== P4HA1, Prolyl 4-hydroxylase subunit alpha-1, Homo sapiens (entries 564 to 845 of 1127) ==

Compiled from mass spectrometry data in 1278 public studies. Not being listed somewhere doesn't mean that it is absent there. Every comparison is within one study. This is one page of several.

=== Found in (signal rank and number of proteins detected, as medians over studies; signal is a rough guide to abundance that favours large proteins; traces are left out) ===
- skull: #1800 of 5100 (1 study)
- Hs 766T cells: #1300 of 2400 (2 studies, 1200 to 1300)
- HPDE cells: #1300 of 2500 (1 study)
- cardiac organoids: #1900 of 5200 (2 studies, 1400 to 2300)
- Huh1 cells: #2000 of 5900 (2 studies, 1600 to 2300)
- SW480 cells: #2100 of 6700 (8 studies, middle half 1400 to 2500)
- A549 cells (Homo sapiens with Severe acute respiratory syndrome coronavirus 2): #1700 of 4100 (4 studies, 1100 to 1800)
- HUVEC-CS cells: #2000 of 5900 (1 study)
- HSB-2 cells: #1500 of 3300 (1 study)
- cultured cancer cells: #2400 of 8300 (1 study)
- LOUCY cells: #1600 of 3600 (1 study)
- MDA-MB-468 cells: #2100 of 6700 (3 studies, 2100 to 3600)
- bone marrow leukemic blasts: #1200 of 2200 (1 study)
- pancreatic cancer cell lines: #1600 of 3500 (1 study)
- CaOV3 cells: #1900 of 5000 (1 study)
- macrophages: #1600 of 3600 (2 studies, 960 to 2200)
- pancreatic β-like cell spheroids: #1300 of 2400 (1 study)
- HMy2.C1R cells: #2300 of 7700 (1 study)
- OMM2.5 cells: #1500 of 3400 (1 study)
- peripheral blood AML blasts: #2000 of 5500 (1 study)
- 2-cell embryo: #2100 of 6100 (1 study)
- SUIT-2 cells: #1200 of 2100 (1 study)
- ReN-derived astrocytes: #1300 of 2300 (1 study)
- skull bone marrow: #1800 of 4300 (1 study)
- lung microvascular endothelial cells: #1800 of 4600 (1 study)
- left atrial appendage: #1300 of 2200 (1 study)
- LS174T cells: #1900 of 4700 (2 studies, 1600 to 2200)
- monocytes: #1600 of 3400 (2 studies, 710 to 2400)
- SK-N-BE(2) cells: #2200 of 6600 (2 studies, 1600 to 2800)
- iPSC-derived cortical neurons: #2000 of 5500 (2 studies, 970 to 3100)
- HK-2 cells: #1900 of 4600 (2 studies, 720 to 3000)
- Huh-7 Lunet cells: #1400 of 2700 (1 study)
- HT-29 cells: #2400 of 7500 (5 studies, 1200 to 2900)
- H460 cells: #1900 of 4800 (2 studies, 1100 to 2700)
- SK-HEP-1 cells: #1700 of 3600 (1 study)
- SUP-T1 cells: #1500 of 3100 (1 study)
- mammary xenograft tumor (Homo sapiens with Mus musculus): #2500 of 8100 (1 study)
- frontal lobe: #1500 of 2900 (1 study)
- high-grade glioma: #1900 of 4600 (1 study)
- monocyte-derived mature dendritic cells (Homo sapiens with Human alphaherpesvirus 1): #1700 of 3900 (1 study)
- SaOS-2 cells: #2000 of 5400 (2 studies, 170 to 3900)
- HEK293A cells: #1800 of 4400 (1 study)
- organotypic epidermis: #2300 of 6700 (1 study)
- exocrine pancreas parenchyma: #2200 of 5900 (1 study)
- HGEK-16 gingival keratinocytes: #1600 of 3100 (1 study)
- left ventricle: #2000 of 5000 (5 studies, 1300 to 2700)
- low-grade serous ovarian cancer cells: #1600 of 3400 (1 study)
- bone marrow plasma cells: #1900 of 4400 (2 studies, 1400 to 2400)
- NCI-H660 cells: #2800 of 9500 (1 study)
- MOLT-16 cells: #1700 of 3400 (1 study)
- skin: #1800 of 3700 (7 studies, 1300 to 2700)
- PEER cells: #1700 of 3400 (1 study)
- CD8+ T cells: #1600 of 2900 (1 study)
- BxPC-3 cells: #1700 of 3300 (3 studies, 1400 to 1700)
- glioblastoma stem cells: #1600 of 2900 (2 studies, 1000 to 2100)
- urinary bladder: #2000 of 4600 (1 study)
- hepatocyte spheroids: #1700 of 3400 (2 studies, 1400 to 2000)
- kidney: #2000 of 4500 (3 studies, 1200 to 2100)
- ABC-1 cells: #1700 of 3300 (1 study)
- paraganglioma: #1700 of 3500 (1 study)
- HEK293 Flp-In cells: #2700 of 8400 (1 study)
- monocyte-derived mature dendritic cells: #1900 of 3900 (1 study)
- melanoma: #2500 of 7300 (3 studies, 1400 to 2800)
- JHOC-5 cells: #2500 of 6900 (2 studies)
- placental villi: #1700 of 3200 (1 study)
- OE33 cells: #2000 of 4600 (2 studies, 1800 to 2300)
- heart: #1900 of 4200 (3 studies, 1100 to 3000)
- right atrium: #2200 of 5200 (2 studies, 1700 to 2600)
- left ventricle myocardium: #1600 of 2700 (2 studies, 1500 to 1600)
- kidney cortex: #2400 of 6200 (1 study)
- sputum: #1500 of 2600 (1 study)
- epithelial cells: #1600 of 2900 (1 study)
- OCI cells: #1600 of 2900 (1 study)
- metastatic tumor: #1400 of 2100 (1 study)
- imBMEP-A cells: #1800 of 3500 (1 study)
- EOL-1 cells: #2300 of 5900 (1 study)
- prostate tumor orthograft (Homo sapiens with Mus musculus): #1600 of 2700 (1 study)
- SW1463 cells: #2800 of 8600 (1 study)
- placental villi (Homo sapiens with Zika virus): #1700 of 3200 (1 study)
- primary hepatocytes: #2300 of 5400 (2 studies, 1500 to 3100)
- ovary: #1900 of 3600 (2 studies, 1600 to 2200)
- craniopharyngioma: #1900 of 3600 (1 study)
- Capan-2 cells: #1500 of 2400 (3 studies, 1300 to 2000)
- monocyte-derived mature dendritic cells (Homo sapiens with Human alphaherpesvirus 2): #1900 of 3900 (1 study)
- lung: #2100 of 4700 (7 studies, 450 to 4200)
- intrahepatic cholangiocarcinoma cell lines: #1600 of 2700 (1 study)
- SK-MEL-147 cells: #2800 of 8000 (1 study)
- skeletal muscle fibers: #1600 of 2400 (1 study)
- myocardium: #2400 of 6000 (1 study)
- KM12 cells: #2300 of 5500 (2 studies, 950 to 3700)
- KM12SM cells: #2600 of 6700 (1 study)
- NCI-H838 cells: #1800 of 3100 (1 study)
- peripheral blood leukocytes: #2000 of 4100 (1 study)
- pelvis: #2400 of 5400 (1 study)
- ChiPS4 cells: #2000 of 3900 (1 study)
- NUGC cells: #1500 of 2200 (1 study)
- skin organoid epidermis: #2700 of 7100 (1 study)
- lung adenocarcinoma cells: #2700 of 7100 (2 studies, 2300 to 3200)
- HSC-6 cells: #1800 of 3200 (1 study)
- hepatocytes: #2100 of 4300 (6 studies, 1400 to 2700)
- CD34+ hematopoietic stem/progenitor cells: #2700 of 7000 (1 study)
- kidney tubulointerstitium: #2700 of 6800 (1 study)
- aortic valve: #2000 of 3800 (1 study)
- thoracic aorta: #2700 of 6800 (1 study)
- AMO-1 cells: #2100 of 3900 (2 studies, 1600 to 2500)
- iPSC-derived dopaminergic neurons: #3100 of 8800 (1 study)
- Burkitt lymphoma tumor: #2300 of 4900 (1 study)
- right ventricle myocardium: #1700 of 2600 (1 study)
- left atrium: #2500 of 5300 (1 study)
- iPSC-derived cardiomyocyte differentiation culture: #2200 of 4400 (1 study)
- induced neurons: #2800 of 6700 (4 studies, 1600 to 4400)
- subcutaneous adipose tissue: #2300 of 4800 (2 studies, 2300 to 2400)
- medulloblastoma: #3000 of 7700 (2 studies, 2100 to 3800)
- alveolar type 2 epithelial cells: #1700 of 2600 (1 study)
- blastocyst: #2600 of 5800 (1 study)
- Ramos cells: #2500 of 5500 (4 studies, 1600 to 3300)
- colon mucosa: #2300 of 4600 (2 studies, 2300 to 2400)
- BE(2)-C cells: #2500 of 5400 (2 studies, 2200 to 2900)
- Patu-T cells: #1800 of 2800 (1 study)
- P12-ICHIKAWA cells: #2000 of 3300 (1 study)
- CD4+ CAR-T cells: #2500 of 5100 (1 study)
- pancreatic ductal adenocarcinoma xenograft (Homo sapiens with Mus musculus): #1800 of 2800 (1 study)
- interventricular septum: #2600 of 5400 (1 study)
- pancreas: #2800 of 6400 (2 studies, 1500 to 4100)
- CD8+ CAR-T cells: #2800 of 6400 (1 study)
- circulating osteoprogenitor cells: #1900 of 2900 (1 study)
- NIH:OVCAR-3 cells: #2500 of 4900 (1 study)
- H1299 cells: #3100 of 7300 (3 studies, 2000 to 3200)
- spleen: #2000 of 3200 (1 study)
- AGS cells: #2600 of 5300 (3 studies, 2200 to 3100)
- vertebra: #2700 of 5700 (1 study)
- ALL-SIL cells: #2100 of 3300 (1 study)
- hematopoietic stem cells: #2100 of 3500 (1 study)
- skeletal muscle: #2300 of 4200 (5 studies, 1900 to 3500)
- soleus muscle: #2500 of 4700 (2 studies, 2300 to 2700)
- IMR-32 cells: #2100 of 3200 (1 study)
- HCCLM3 cells: #2800 of 5800 (1 study)
- thyroid gland: #2400 of 4100 (2 studies, 2200 to 2600)
- mature monocyte-derived dendritic cells (Homo sapiens with human herpesvirus 2): #2300 of 3800 (1 study)
- brain: #2700 of 5100 (3 studies, 2600 to 3600)
- esophagus: #2800 of 5800 (3 studies, 2100 to 3000)
- patient-derived tumoroids: #3100 of 6600 (1 study)
- germinal vesicle oocytes: #2900 of 6000 (1 study)
- nasal mucosa: #2400 of 4000 (1 study)
- peripheral blood mononuclear cells: #3000 of 6300 (3 studies, 2800 to 4500)
- HPB-ALL cells: #2200 of 3200 (1 study)
- HEL cells: #2800 of 5500 (1 study)
- MKL-1 cells (Homo sapiens with Merkel cell polyomavirus): #2400 of 3900 (1 study)
- colon: #2600 of 4800 (3 studies, 940 to 2900)
- SW480 and SW620 cells: #2300 of 3700 (1 study)
- A549 cells (Homo sapiens with Influenza B virus): #2800 of 5300 (1 study)
- CD34+ bone marrow cells: #2500 of 4100 (1 study)
- adrenal gland: #3300 of 6900 (2 studies, 2800 to 3700)
- NCI-H292 cells: #3100 of 6000 (1 study)
- SW48 cells: #2300 of 3400 (1 study)
- epidermis of skin equivalent: #2400 of 3700 (1 study)
- ileum: #2400 of 3500 (1 study)
- MEG-01 cells: #3400 of 7300 (2 studies, 2700 to 4100)
- VCaP cells: #3200 of 6300 (2 studies, 2900 to 3400)
- intermediate monocytes: #2600 of 4100 (1 study)
- SeAx cells: #2400 of 3500 (1 study)
- WaGa cells (Homo sapiens with Merkel cell polyomavirus): #2600 of 4200 (1 study)
- pelvis bone marrow: #3100 of 5500 (1 study)
- JeKo-1 cells: #3200 of 5500 (1 study)
- NBL-S cells: #2700 of 3900 (1 study)
- bronchoalveolar lavage fluid: #2900 of 4600 (1 study)
- medulloblastoma tumor: #3900 of 8300 (1 study)
- mobilized peripheral blood CD34+ cells: #4000 of 8300 (1 study)
- tonsil: #3100 of 5000 (1 study)
- vertebra bone marrow: #3300 of 5400 (1 study)
- iPSC-derived neurons: #4000 of 7500 (4 studies, 2700 to 5000)
- blood neutrophils: #3300 of 5000 (1 study)
- transplanted colon organoids: #3900 of 6700 (1 study)
- neutrophils: #3500 of 5000 (1 study)
- prefrontal cortex: #4600 of 8500 (1 study)

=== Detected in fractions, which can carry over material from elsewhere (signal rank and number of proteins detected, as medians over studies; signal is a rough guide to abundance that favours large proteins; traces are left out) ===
- fibroblasts, mitochondria: #52 of 2300 (1 study)
- HEK293T cells, REEP5-positive ER membrane vesicles: #65 of 3700 (1 study)
- BJ fibroblasts, protein aggregates: #66 of 1500 (1 study)
- PC-3 cells, membranes: #120 of 4600 (1 study)
- fibroblasts, mitochondria-enriched membranes: #110 of 3100 (1 study)
- metastatic melanoma tissue, extracellular vesicles: #160 of 6000 (1 study)
- HEK293T cells, SEC61b-positive ER membrane vesicles: #89 of 1700 (1 study)
- fibroblasts, organelles: #190 of 6700 (1 study)
- trophectoderm stem cells, nanovesicles: #120 of 2100 (1 study)
- fibroblasts, organelles (Homo sapiens with Murine respirovirus): #220 of 6700 (1 study)
- glioblastoma cells, mitochondria-associated membranes: #300 of 7500 (1 study)
- HEK293T cells, microsomes: #280 of 6400 (1 study)
- fibroblasts, nucleus (Homo sapiens with Murine respirovirus): #290 of 6600 (1 study)
- fibroblasts, nucleus: #290 of 6600 (1 study)
- engineered vascular tissue, ECM-enriched extract (guanidine): #350 of 7800 (1 study)
- SH-SY5Y cells, extracellular neuromelanin-like granules: #170 of 1900 (1 study)
- retinal pigment epithelium, mitochondria-enriched fraction: #290 of 4100 (1 study)
- engineered vascular tissue, soluble extract: #420 of 8100 (1 study)
- IMR-90 cells, soluble fraction: #440 of 7100 (1 study)
- trophectoderm stem cells, cell surface: #170 of 1000 (1 study)
- MDA-MB-231 cells, membranes: #360 of 4300 (1 study)
- K562 cells, mitochondria: #310 of 3100 (1 study)
- LNCaP cells, extracellular vesicles: #350 of 3800 (1 study)
- U2OS cells, mitochondria: #270 of 2100 (1 study)
- Huh7 cells, polysomes: #200 of 1100 (1 study)
- K562 cells, mitochondria soluble fraction: #280 of 2200 (1 study)
- foreskin fibroblasts, cytoplasm: #490 of 5900 (1 study)
- HEK293F cells, microsomes: #390 of 3500 (1 study)
- virions (Human betaherpesvirus 5 with Homo sapiens): #360 of 2800 (1 study)
- adipocytes, culture medium: #290 of 1600 (1 study)
- cancer-associated myofibroblasts, culture medium: #240 of 1000 (1 study)
- SH-SY5Y cells, plasma membrane: #520 of 4600 (1 study)
- PC-3 cells, extracellular vesicles: #460 of 3600 (1 study)
- trophectoderm stem cells, extracellular vesicles: #360 of 2300 (1 study)
- vascular smooth muscle cells, extracellular vesicles: #380 of 2300 (2 studies, 190 to 560)
- breast fibroblasts, extracellular vesicles: #340 of 1900 (1 study)
- N/TERT keratinocytes, cell surface: #430 of 2800 (1 study)
- induced pluripotent stem cells, mitochondria-enriched membranes: #470 of 3300 (1 study)
- MDA-MB-231 cells, extracellular vesicles: #370 of 1900 (1 study)
- adipocytes, mitochondria: #380 of 2000 (1 study)
- HCT116 cells, membranes: #530 of 3800 (1 study)
- pancreatic stellate cells, culture medium: #400 of 2100 (1 study)
- IMR-90 cells, lysosomes: #320 of 1300 (1 study)
- Caco-2 cells, membranes: #450 of 2600 (1 study)
- HEK293T cells, gel filtration complex fractions: #360 of 1500 (1 study)
- ASC52telo cells, extracellular vesicles: #570 of 3700 (1 study)
- SK-BR-3 cells, membranes: #470 of 2500 (1 study)
- Huh7 cells, cytoplasm: #720 of 5700 (1 study)
- virions (Zaire ebolavirus with Homo sapiens): #560 of 3300 (1 study)
- NCI-H358 cells in decellularized lung scaffold, extracellular matrix extract (Homo sapiens with Rattus norvegicus): #540 of 3000 (1 study)
- HCT116 cells, nucleus: #690 of 4700 (1 study)
- cancer-associated fibroblasts, culture medium: #650 of 4100 (1 study)
- Caco-2 cells, culture medium: #480 of 2200 (1 study)
- HEK293 cells, mitochondria: #610 of 3400 (5 studies, 480 to 960)
- AMO-1 cells, cell surface: #550 of 2600 (1 study)
- mesenchymal stromal cells, extracellular vesicles: #500 of 2200 (1 study)
- bone marrow mesenchymal stromal cells, culture medium: #490 of 1900 (1 study)
- stem cells from human exfoliated deciduous teeth, culture medium: #530 of 2100 (1 study)
- U2OS cells, mitochondria-enriched membranes: #730 of 3900 (1 study)
- skin, amyloid fibril extract: #510 of 1900 (1 study)
- SH-SY5Y cells, cell surface: #580 of 2300 (1 study)
- HCT116 cells, cytoplasm: #660 of 3000 (2 studies, 600 to 720)
- U2OS cells, mitochondrial membranes: #730 of 3600 (1 study)
- HF-TERT fibroblasts, cell surface (Homo sapiens with human cytomegalovirus): #500 of 1700 (1 study)
- PANC-1 cells, extracellular vesicles: #610 of 2500 (1 study)
- RPMI 8226 cells, cell surface: #740 of 3400 (1 study)
- umbilical vein endothelial cells, mitochondria (Homo sapiens with Acinetobacter baumannii): #640 of 2600 (1 study)
- hippocampus, RIPA buffer extract: #840 of 4200 (1 study)
- AC16 cells, extracellular vesicles: #580 of 2000 (1 study)
- 3D bone model, culture medium: #640 of 2300 (1 study)
- IMR-90 cells, insoluble fraction: #1100 of 7300 (1 study)
- myoblasts, membranes: #740 of 3000 (1 study)
- L363 cells, cell surface: #740 of 3000 (1 study)
- HEK293T cells, lysosomes: #730 of 2700 (1 study)
- K562 cells, NP-40-soluble fraction: #1000 of 5400 (1 study)
- HEK293T cells, mitochondria: #780 of 2900 (1 study)
- K562 cells, mitochondria insoluble fraction: #760 of 2700 (1 study)
- BEAS-2B cells, cytoplasm: #920 of 3800 (1 study)
- neuroblastoma xenograft, plasma membrane: #1000 of 4400 (1 study)
- HEK293 cells, soluble fraction: #1000 of 4300 (1 study)
- foreskin fibroblasts, nucleus: #1100 of 4500 (1 study)
- HBEC34-KT cells, culture medium: #1200 of 5000 (1 study)
- SK-N-BE(2)-C cells, plasma membrane: #1200 of 4900 (1 study)
- NLF cells, plasma membrane: #1100 of 4300 (1 study)
- IMR-5 cells, plasma membrane: #1200 of 4500 (1 study)
- LAPC-4 cells, extracellular vesicles: #1400 of 5600 (1 study)
- fibroblasts, cytosol (Homo sapiens with Murine respirovirus): #1400 of 5900 (1 study)
- A549 cells, early endosomes (Homo sapiens with Influenza A virus): #1600 of 7400 (1 study)
- fibroblasts, cytosol: #1500 of 6100 (1 study)
- HEK293F cells, cytoplasm: #1500 of 5700 (1 study)
- A549 cells, late endosomes (Homo sapiens with Influenza A virus): #1800 of 7200 (1 study)

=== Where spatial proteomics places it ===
- endoplasmic reticulum: MRC-5 cells, fibroblasts, HFFF2 cells, liver, HEK293 cells, SGBS adipocytes, iNeurons, A549 cells

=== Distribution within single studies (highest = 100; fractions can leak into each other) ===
- soft tissue cancer cell lines 100, upper aerodigestive tract cancer cell lines 87, endometrium cancer cell lines 86, central nervous system cancer cell lines 81, down to haematopoietic and lymphoid cancer cell lines 33
- PC-3 cells 100, ABC-1 cells 22, RERF-LC-KJ cells 6
- hCMEC/D3 cells crude membranes 100, hCMEC/D3 cells plasma membrane 58, HBMEC/ciB cells crude membranes 50, HBMEC/ciB cells plasma membrane 35
- BT-549 cells 100, HCC1569 cells 93, SK-BR-3 cells 58, LCC2 cells 48, down to HCC1954 cells 30
- neural progenitor cells 100, cortical neurons 34, induced pluripotent stem cells 15
- hepatic stellate cells 100, Kupffer cells 11, liver sinusoidal endothelial cells 7, hepatocytes 2
- foreskin fibroblasts 100, embryoid bodies 32, induced pluripotent stem cells 23
- foreskin fibroblasts 100, embryoid bodies 72, embryonic stem cells 36
- foreskin fibroblasts 100, embryoid bodies 37, embryonic stem cells 33
- TOM-1 cells cell surface 100, SEM cells cell surface 91, EBV B lymphoblastoid cells cell surface 65, BV-173 cells cell surface 55, down to RS4;11 cells cell surface 16
- HL-60 cells 100, THP-1 cells 87, Kasumi-1 cells 78, MOLM-13 cells 67, down to EOL-1 cells 12
- RPMI-7951 cells 100, SK-MEL-3 cells 32, G-361 cells 15, SH-4 cells 13, down to SK-MEL-1 cells 6
- KYSE-270 cells 100, COR-L24 cells 56, TT cells 26, SU.86.86 cells 19
- Caco-2 cells membranes 100, SK-BR-3 cells membranes 73, PNT2 cells membranes 6
- HFE cells 100, MKN cells 51, NUGC cells 13